Danio rerio vimp – Selenoprotein S [Q0VFV6]

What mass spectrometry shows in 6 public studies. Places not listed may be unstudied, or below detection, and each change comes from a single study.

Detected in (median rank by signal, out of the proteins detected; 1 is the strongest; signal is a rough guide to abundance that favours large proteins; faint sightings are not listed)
brain — #360 of 710 (1 study)
retina — #710 of 1300 (1 study)
embryo — #2100 of 7700 (1 study)
liver — #3100 of 5200 (1 study)
atrium — #3500 of 5300 (1 study)
ventricle — #3500 of 5000 (1 study)
larval trunk — #4000 of 5700 (1 study)